Title: Protein content of L3-L5 dorsal root ganglia in adult female mice, sham-operated (1 to 302 of 9692)

Sensory neurons carrying information from the hind limb have their cell bodies in the lumbar dorsal root ganglia, which also contain satellite glia, Schwann cells and a connective tissue capsule. These ganglia were dissected from 12-week-old female mice one week after a sham operation that exposes the sciatic nerve without injuring it. They are the controls for the spared nerve injury model.

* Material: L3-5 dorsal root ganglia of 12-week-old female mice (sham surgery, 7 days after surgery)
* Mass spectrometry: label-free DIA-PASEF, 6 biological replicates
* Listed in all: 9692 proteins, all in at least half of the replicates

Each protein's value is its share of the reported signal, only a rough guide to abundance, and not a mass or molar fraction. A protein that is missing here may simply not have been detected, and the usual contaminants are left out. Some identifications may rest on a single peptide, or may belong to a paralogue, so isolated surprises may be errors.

Hemoglobin subunit beta-1 (Hbb-b1/Hbb-b2): 0.7%; Neurofilament light polypeptide (Nefl): 0.5%; Albumin (Alb): 0.43%; Histone H4 (H4c1): 0.41%; Actin, cytoplasmic 1 (Actb/Actg1): 0.35%; Vimentin (Vim): 0.35%; Neurofilament medium polypeptide (Nefm): 0.35%; Myelin protein P0 (Mpz): 0.34%; Glyceraldehyde-3-phosphate dehydrogenase (Gapdh): 0.34%; Histone H2A type 2-B (H2ac21/H2ax/Hist1h2af): 0.34%; Heat shock protein HSP 90-alpha (Hsp90aa1/Hsp90ab1): 0.34%; Alpha-internexin (Ina/Nefl/Nefm): 0.33%; Elongation factor 1-alpha 1 (Eef1a1/Eef1a2): 0.33%; Periaxin (Prx): 0.32%; Histone H2AX (H2ax/Hist1h2af): 0.3%; Elongation factor 1-alpha 2 (Eef1a2): 0.3%; Histone H1.2 (H1-2/H1-3): 0.3%; Heat shock cognate 71 kDa protein (Hspa8): 0.29%; Myelin basic protein (Mbp): 0.27%; Neurofilament heavy polypeptide (Nefh): 0.26%; Histone H3.3 (H3-3a/H3-5/H3c1/…): 0.26%; Tubulin beta-1 chain (Tubb1/Tubb2a/Tubb2b/…): 0.26%.
Ubiquitin-ribosomal protein eS31 fusion protein (Rps27a/Uba52): 0.25%; Heat shock protein HSP 90-beta (Hsp90ab1): 0.25%; Histone H2B type 1-M (H2bc14/H2bc21/H2bc3): 0.25%; L-lactate dehydrogenase B chain (Ldhb): 0.25%; Ubiquitin carboxyl-terminal hydrolase isozyme L1 (Uchl1): 0.25%; ATP synthase F(1) complex catalytic subunit beta, mitochondrial (Atp5f1b): 0.24%; Protein disulfide-isomerase A3 (Pdia3): 0.24%; Actin, alpha skeletal muscle (Acta1/Actb/Actg1/…): 0.24%; Solute carrier family 25 member 3 (Slc25a3): 0.24%; Cofilin-1 (Cfl1/Cfl2): 0.23%; Annexin A2 (Anxa2): 0.23%; Heat shock-related 70 kDa protein 2 (Hspa2/Hspa8): 0.22%; Dihydropyrimidinase-related protein 1 (Crmp1/Dpysl2/Dpysl3): 0.22%; Collagen alpha-2(I) chain (Col1a2): 0.22%; 14-3-3 protein gamma (Ywhag): 0.21%; Creatine kinase B-type (Ckb): 0.2%; Tubulin beta-5 chain (Tubb5): 0.2%; Tubulin beta-2A chain (Tubb2a/Tubb2b/Tubb4b/…): 0.2%; Tubulin beta-4B chain (Tubb4b): 0.2%; Tubulin alpha-1C chain (Tuba1c): 0.19%; Pyruvate kinase PKM (Pkm): 0.19%; Hemoglobin subunit alpha (Hba): 0.19%.
14-3-3 protein sigma (Sfn/Ywhab/Ywhae/…): 0.19%; Heat shock 70 kDa protein 1A (Hspa1a/Hspa1b/Hspa1l/…): 0.19%; Glial fibrillary acidic protein (Gfap/Krt4/Krt5/…): 0.19%; Small ribosomal subunit protein uS17 (Rps11): 0.19%; Elongation factor 1-gamma (Eef1g): 0.19%; Peptidyl-prolyl cis-trans isomerase A (Ppia): 0.19%; Tubulin beta-3 chain (Tubb3): 0.18%; Histone H1.1 (H1-1/H1-2/H1-3/…): 0.18%; ATP synthase F(1) complex subunit alpha, mitochondrial (Atp5f1a): 0.18%; 2',3'-cyclic-nucleotide 3'-phosphodiesterase (Cnp): 0.18%; ADP/ATP translocase 1 (Slc25a4): 0.18%; Fatty acid-binding protein, brain (Fabp7): 0.18%; Heterogeneous nuclear ribonucleoproteins A2/B1 (Hnrnpa2b1): 0.17%; Alpha-enolase (Eno1/Eno2/Eno3): 0.17%; Sodium/potassium-transporting ATPase subunit alpha-1 (Atp1a1/Atp1a2/Atp1a3/…): 0.17%; Malate dehydrogenase, cytoplasmic (Mdh1): 0.17%; Annexin A5 (Anxa5): 0.17%; 14-3-3 protein zeta/delta (Ywhaz): 0.17%; Malate dehydrogenase, mitochondrial (Mdh2): 0.17%; Transcriptional activator protein Pur-alpha (Pura): 0.17%; 14-3-3 protein beta/alpha (Ywhab/Ywhaq/Ywhaz): 0.16%; Collagen alpha-1(I) chain (Col1a1): 0.16%.
Peripherin (Prph/Vim): 0.15%; Serotransferrin (Tf): 0.15%; Fructose-bisphosphate aldolase A (Aldoa): 0.15%; Large ribosomal subunit protein uL23 (Rpl23a): 0.15%; 14-3-3 protein epsilon (Ywhae): 0.15%; Endoplasmic reticulum chaperone BiP (Hspa5): 0.15%; Decorin (Dcn): 0.15%; Small ribosomal subunit protein uS3 (Rps3): 0.15%; Citrate synthase, mitochondrial (Cs): 0.15%; Ras-related protein Rap-1A (Rap1a/Rap1b): 0.14%; ADP-ribosylation factor 1 (Arf1/Arf2/Arf3): 0.14%; Large ribosomal subunit protein uL1 (Rpl10a): 0.14%; Sodium/potassium-transporting ATPase subunit beta-1 (Atp1b1): 0.14%; Small ribosomal subunit protein eS4 (Rps4x): 0.14%; Nucleoside diphosphate kinase A (Nme1/Nme2): 0.14%; Triosephosphate isomerase (Tpi1): 0.14%; Histone H1.0 (H1-0): 0.13%; Beta-actin-like protein 2 (Actbl2): 0.13%; Elongation factor 2 (Eef2): 0.13%; Dihydropyrimidinase-related protein 2 (Dpysl2): 0.13%; Tubulin-folding cofactor B (Tbcb): 0.13%; Calmodulin-1 (Calm1/Calm2/Calm3): 0.13%.
Large ribosomal subunit protein uL2 (Rpl8): 0.13%; Gamma-synuclein (Sncg): 0.13%; Small ribosomal subunit protein uS4 (Rps9): 0.13%; Nidogen-1 (Nid1): 0.13%; Small ribosomal subunit protein uS13 (Rps18): 0.13%; Receptor expression-enhancing protein 5 (Reep5): 0.13%; Potassium-transporting ATPase alpha chain 2 (Atp12a/Atp1a1/Atp1a2/…): 0.13%; Collagen alpha-1(VI) chain (Col6a1): 0.13%; Laminin subunit gamma-1 (Lamc1): 0.13%; ADP/ATP translocase 4 (Slc25a31/Slc25a4/Slc25a5): 0.13%; Aspartate aminotransferase, mitochondrial (Got2): 0.13%; Protein NDRG1 (Ndrg1): 0.12%; Collagen alpha-2(VI) chain (Col6a2): 0.12%; Small ribosomal subunit protein uS10 (Rps20): 0.12%; Gelsolin (Gsn): 0.12%; Superoxide dismutase [Cu-Zn] (Sod1): 0.12%; Tubulin alpha-4A chain (Tuba4a): 0.12%; Small ribosomal subunit protein eS1 (Rps3a): 0.12%; Guanine nucleotide-binding protein G(I)/G(S)/G(T) subunit beta-1 (Gnb1/Gnb2): 0.12%; Pyruvate dehydrogenase E1 component subunit alpha, somatic form, mitochondrial (Pdha1): 0.12%; Large ribosomal subunit protein eL21 (Rpl21): 0.12%; Phosphoglycerate kinase 1 (Pgk1/Pgk2): 0.12%.
Elongation factor 1-beta (Eef1b): 0.12%; Prelamin-A/C (Lmna): 0.12%; Aconitate hydratase, mitochondrial (Aco2): 0.12%; Large ribosomal subunit protein uL14 (Rpl23): 0.12%; Large ribosomal subunit protein uL10 (Rplp0): 0.12%; CD9 antigen (Cd9): 0.11%; 60 kDa heat shock protein, mitochondrial (Hspd1): 0.11%; Calreticulin (Calr): 0.11%; Rho GDP-dissociation inhibitor 1 (Arhgdia): 0.11%; Calcium/calmodulin-dependent protein kinase type II subunit alpha (Camk2a/Camk2b/Camk2d/…): 0.11%; Small ribosomal subunit protein eS8 (Rps8): 0.11%; Heat shock protein beta-1 (Hspb1): 0.11%; Rab GDP dissociation inhibitor alpha (Gdi1/Gdi2): 0.11%; Thioredoxin (Txn): 0.11%; Small ribosomal subunit protein eS25 (Rps25): 0.11%; Small ribosomal subunit protein uS11 (Rps14): 0.11%; ATP synthase F(0) complex subunit g, mitochondrial (Atp5mg): 0.11%; Endoplasmin (Hsp90b1): 0.11%; Large ribosomal subunit protein eL27 (Rpl27): 0.11%; Small ribosomal subunit protein uS12 (Rps23): 0.11%; Small ribosomal subunit protein eS7 (Rps7): 0.11%; Transitional endoplasmic reticulum ATPase (Vcp): 0.11%.
ADP/ATP translocase 2 (Slc25a5): 0.11%; Lumican (Lum): 0.11%; Protein S100-A6 (S100a6): 0.11%; Transmembrane channel-like protein 7 (Tmc7): 0.11%; Heterogeneous nuclear ribonucleoprotein A3 (Hnrnpa3): 0.11%; Transketolase (Tkt): 0.1%; Clathrin heavy chain 1 (Cltc): 0.1%; Large ribosomal subunit protein eL8 (Rpl7a): 0.1%; Myelin P2 protein (Pmp2): 0.1%; Ezrin (Ezr/Msn/Rdx): 0.1%; Heterogeneous nuclear ribonucleoprotein H (Hnrnph1/Hnrnph2): 0.1%; Small ribosomal subunit protein eS10 (Rps10): 0.1%; Small ribosomal subunit protein eS19 (Rps19): 0.1%; Cytochrome c, somatic (Cycs): 0.1%; Cytochrome c oxidase subunit 2 (Mtco2): 0.099%; Phosphatidylethanolamine-binding protein 1 (Pebp1): 0.099%; Protein NipSnap homolog 1 (Nipsnap1): 0.099%; Large ribosomal subunit protein uL5 (Rpl11): 0.098%; Lactoylglutathione lyase (Glo1): 0.097%; Large ribosomal subunit protein P2 (Rplp2): 0.097%; Small ribosomal subunit protein uS15 (Rps13): 0.096%; Calnexin (Canx): 0.096%.
Small ribosomal subunit protein uS9 (Rps16): 0.095%; Cathepsin D (Ctsd): 0.095%; NADH-cytochrome b5 reductase 3 (Cyb5r3): 0.095%; Elongation factor 1-delta (Eef1d): 0.095%; Eukaryotic translation initiation factor 4E (Eif4e): 0.094%; Large ribosomal subunit protein uL22 (Rpl17): 0.094%; Large ribosomal subunit protein eL6 (Rpl6): 0.094%; Pyruvate kinase PKLR (Pklr/Pkm): 0.094%; Cytochrome b-c1 complex subunit 2, mitochondrial (Uqcrc2): 0.094%; Non-selective voltage-gated ion channel VDAC1 (Vdac1): 0.093%; ATPase inhibitor, mitochondrial (Atp5if1): 0.093%; Histone H2A type 1-F (Hist1h2af): 0.093%; Peroxiredoxin-1 (Prdx1): 0.093%; Peroxiredoxin-2 (Prdx2): 0.093%; Heterogeneous nuclear ribonucleoprotein K (Hnrnpk): 0.093%; Mammalian ependymin-related protein 1 (Epdr1): 0.092%; Prolargin (Prelp): 0.092%; Glycogen phosphorylase, brain form (Pygb): 0.091%; Alpha-crystallin B chain (Cryab): 0.091%; Ubiquitin-like modifier-activating enzyme 1 (Uba1): 0.091%; Pyruvate dehydrogenase E1 component subunit beta, mitochondrial (Pdhb): 0.09%; L-lactate dehydrogenase A chain (Ldha): 0.09%.
Annexin A6 (Anxa6): 0.09%; Large ribosomal subunit protein eL31 (Rpl31): 0.09%; Ubiquitin-like modifier-activating enzyme 6 (Uba6): 0.089%; Large ribosomal subunit protein eL13 (Rpl13): 0.089%; Cytochrome c oxidase subunit 4 isoform 1, mitochondrial (Cox4i1): 0.089%; 14-3-3 protein eta (Ywhah): 0.088%; Caveolae-associated protein 1 (Cavin1): 0.087%; Large ribosomal subunit protein uL16 (Rpl10): 0.086%; Laminin subunit beta-2 (Lamb2): 0.086%; Galectin-1 (Lgals1): 0.085%; Heat shock 70 kDa protein 1-like (Hspa1l/Hspa2/Hspa5/…): 0.085%; Large ribosomal subunit protein uL3 (Rpl3): 0.085%; Spectrin beta chain, non-erythrocytic 1 (Sptbn1): 0.085%; V-type proton ATPase 16 kDa proteolipid subunit c (Atp6v0c): 0.085%; Small ribosomal subunit protein RACK1 (Rack1): 0.085%; ATP synthase F(1) complex subunit delta, mitochondrial (Atp5f1d): 0.085%; Band 4.1-like protein 2 (Epb41l2): 0.083%; Protein disulfide-isomerase (P4hb): 0.083%; Breast carcinoma-amplified sequence 1 homolog (Bcas1): 0.083%; Dihydrolipoyllysine-residue acetyltransferase component of pyruvate dehydrogenase complex, mitochondrial (Dlat): 0.082%; Microtubule-associated protein 1 light chain 3 alpha (Map1lc3a/Map1lc3b): 0.082%; Spectrin alpha chain, non-erythrocytic 1 (Sptan1): 0.082%.
Serine protease inhibitor A3C (Serpina3c/Serpina3f/Serpina3k/…): 0.082%; Heterogeneous nuclear ribonucleoprotein U (Hnrnpu): 0.081%; Leucine-rich repeat-containing protein 59 (Lrrc59): 0.081%; Small ribosomal subunit protein uS5 (Rps2): 0.081%; Glucose-6-phosphate isomerase (Gpi): 0.081%; Small ribosomal subunit protein uS8 (Rps15a): 0.081%; Tubulin beta-4A chain (Tubb4a): 0.081%; Microtubule-associated protein 1B (Map1b): 0.08%; Mimecan (Ogn): 0.08%; Gamma-enolase (Eno2): 0.08%; Transforming growth factor-beta-induced protein ig-h3 (Tgfbi): 0.08%; ATP synthase F(1) complex subunit gamma, mitochondrial (Atp5f1c): 0.08%; Guanine nucleotide-binding protein G(i) subunit alpha-1 (Gnai1/Gnai2/Gnai3/…): 0.08%; Histone H1.5 (H1-5): 0.079%; Large ribosomal subunit protein eL14 (Rpl14): 0.079%; Adenosine 5'-monophosphoramidase HINT1 (Hint1): 0.078%; Glutamate dehydrogenase 1, mitochondrial (Glud1): 0.078%; Large ribosomal subunit protein uL30 (Rpl7): 0.078%; Dihydropyrimidinase-related protein 3 (Dpysl3): 0.078%; Parvalbumin alpha (Pvalb): 0.078%; Isocitrate dehydrogenase [NAD] subunit alpha, mitochondrial (Idh3a): 0.077%; Apolipoprotein A-I (Apoa1): 0.077%.
Tubulin polymerization-promoting protein family member 3 (Tppp3): 0.077%; Tubulin alpha-3 chain (Tuba3a): 0.077%; Trifunctional enzyme subunit alpha, mitochondrial (Hadha): 0.077%; Large ribosomal subunit protein uL4 (Rpl4): 0.077%; MICOS complex subunit Mic60 (Immt): 0.076%; Naca: 0.076%; Serpin H1 (Serpinh1): 0.075%; Cytosol aminopeptidase (Lap3): 0.075%; Macrophage-capping protein (Capg): 0.075%; Transaldolase (Taldo1): 0.075%; Caveolin-1 (Cav1): 0.075%; Phosphoglycerate mutase 1 (Pgam1): 0.075%; Biglycan (Bgn/Dcn): 0.075%; Transforming protein RhoA (Rhoa/Rhoc): 0.075%; Poly(rC)-binding protein 2 (Pcbp2/Pcbp3): 0.074%; Advillin (Avil): 0.074%; Tubulin beta-2B chain (Tubb2b): 0.074%; Profilin-2 (Pfn2): 0.074%; Laminin subunit alpha-2 (Lama2): 0.074%; Myristoylated alanine-rich C-kinase substrate (Marcks): 0.074%; Large ribosomal subunit protein uL24 (Rpl26): 0.074%; Trifunctional enzyme subunit beta, mitochondrial (Hadhb): 0.074%.
High mobility group protein B1 (Hmgb1): 0.073%; ATP synthase peripheral stalk subunit d, mitochondrial (Atp5pd): 0.073%; Biogenesis of lysosome-related organelles complex 1 subunit 6 (Bloc1s6): 0.073%, detected in 3 of 6; Serine/threonine-protein phosphatase 2A 65 kDa regulatory subunit A alpha isoform (Ppp2r1a): 0.073%; RNA-binding protein FUS (Fus): 0.073%; Large ribosomal subunit protein uL18 (Rpl5): 0.073%; Aspartate aminotransferase, cytoplasmic (Got1): 0.072%; Superoxide dismutase [Mn], mitochondrial (Sod2): 0.072%; T-complex protein 1 subunit zeta (Cct6a/Cct6b): 0.071%; Dihydrolipoyl dehydrogenase, mitochondrial (Dld): 0.071%; ATP synthase peripheral stalk subunit OSCP, mitochondrial (Atp5po): 0.071%; Eukaryotic translation initiation factor 5A-1 (Eif5a/Eif5a2): 0.071%; S-phase kinase-associated protein 1 (Skp1): 0.071%; Basement membrane-specific heparan sulfate proteoglycan core protein (Hspg2): 0.071%; Large ribosomal subunit protein P1 (Rplp1): 0.07%; ELAV-like protein 2 (Elavl2/Elavl3/Elavl4): 0.07%; Aldehyde dehydrogenase, mitochondrial (Aldh2): 0.07%; Heterogeneous nuclear ribonucleoprotein D0 (Hnrnpd): 0.07%; Small ribosomal subunit protein eS26 (Rps26): 0.07%; Hexokinase-1 (Hk1): 0.07%; Rab1A: 0.069%; Acetyl-CoA acetyltransferase, mitochondrial (Acat1): 0.069%.
Heterogeneous nuclear ribonucleoprotein F (Hnrnpf/Hnrnph1/Hnrnph2): 0.069%; Ras-related protein Rab-11A (Rab11a/Rab11b): 0.069%; Large ribosomal subunit protein uL11 (Rpl12): 0.069%; Large ribosomal subunit protein eL28 (Rpl28): 0.069%; Non-selective voltage-gated ion channel VDAC2 (Vdac2): 0.069%; Adenosylhomocysteinase (Ahcy): 0.068%; Plectin (Plec): 0.068%; ATP-dependent RNA helicase DDX39A (Ddx39a/Ddx39b): 0.068%; Cathepsin B (Ctsb): 0.068%; ATP synthase peripheral stalk subunit b, mitochondrial (Atp5pb): 0.068%; Poly(rC)-binding protein 1 (Pcbp1/Pcbp2/Pcbp3): 0.068%; Cytoplasmic dynein 1 heavy chain 1 (Dync1h1): 0.067%; Alpha-actinin-1 (Actn1/Actn4): 0.067%; Large ribosomal subunit protein uL6 (Rpl9): 0.067%; Heat shock protein 75 kDa, mitochondrial (Trap1): 0.067%; Large ribosomal subunit protein eL22 (Rpl22): 0.067%; Fibrillin-1 (Fbn1): 0.067%; Small ribosomal subunit protein eS28 (Rps28): 0.067%; Laminin subunit beta-1 (Lamb1): 0.067%; Cytosolic acyl coenzyme A thioester hydrolase (Acot7): 0.067%; Synaptonemal complex protein 1 (Sycp1): 0.066%, detected in 4 of 6; Dynein light chain 1, cytoplasmic (Dynll1): 0.066%.
Parkinson disease protein 7 homolog (Park7): 0.066%; Bifunctional glutamate/proline--tRNA ligase (Eprs1): 0.066%; F-actin-capping protein subunit beta (Capzb): 0.066%; Protein S100-B (S100b): 0.066%; Large ribosomal subunit protein uL15 (Rpl27a): 0.066%; Vesicle-associated membrane protein-associated protein A (Vapa/Vapb): 0.066%; Nuclear pore complex protein Nup85 (Nup85): 0.066%; Putative ATP-dependent RNA helicase Pl10 (D1Pas1/Ddx3x/Ddx3y): 0.065%; Thy-1 membrane glycoprotein (Thy1): 0.065%; Serpin B6 (Serpinb6): 0.065%; Collagen alpha-2(IV) chain (Col4a2): 0.065%; Long-chain specific acyl-CoA dehydrogenase, mitochondrial (Acadl): 0.065%; Phosphatidate cytidylyltransferase 2 (Cds2): 0.065%; Heterogeneous nuclear ribonucleoprotein A1 (Hnrnpa1): 0.064%; Protein RUFY3 (Rufy3): 0.064%; GTP-binding nuclear protein Ran (Ran/Rasl2-9): 0.064%.

Neurofilament light, medium and heavy chains sit among the most abundant proteins, as expected for a tissue packed with large-calibre sensory neurons. Myelin protein P0, periaxin and myelin basic protein reflect Schwann cells. GFAP, expressed by satellite glia and non-myelinating Schwann cells, also ranks high, while hemoglobin and albumin show that blood remains in the tissue.